**POM121C, Uncharacterized protein, Gallus gallus**

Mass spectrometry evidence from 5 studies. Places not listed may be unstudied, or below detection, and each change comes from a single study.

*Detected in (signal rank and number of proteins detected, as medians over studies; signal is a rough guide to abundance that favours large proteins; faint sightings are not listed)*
* bursa of Fabricius (Gallus gallus with Reticuloendotheliosis virus) | no. 2500 of 5600 (1 study)
* chondrogenic micromass culture | no. 3300 of 5900 (1 study)

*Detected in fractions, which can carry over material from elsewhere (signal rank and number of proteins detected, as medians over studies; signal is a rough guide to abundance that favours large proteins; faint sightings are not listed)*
* cultured cells, chromosome scaffold | no. 57 of 300 (1 study)
* DT40 cells, chromatin | no. 1100 of 3800 (1 study)

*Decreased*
* day 15 vs day 1 of chondrogenic culture — chondrogenic micromass cultures from chicken embryonic limb bud chondroprogenitor cells — quantified only in Day 1 (n=3)
* day 6 vs day 1 of chondrogenic culture — chondrogenic micromass cultures from chicken embryonic limb bud chondroprogenitor cells — quantified only in Day 1 (n=3)

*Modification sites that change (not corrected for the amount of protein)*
* S134 phosphorylation (A0A3Q2UNF7): diapause (cold storage at 16 °C for about a week) vs fresh — chicken embryos (blastoderm) — 1.4x lower (n=3)
* S134 phosphorylation (A0A3Q2UNF7): 4 h incubation at 37.8 °C vs diapause — chicken embryos (blastoderm) — 1.7x higher (n=3)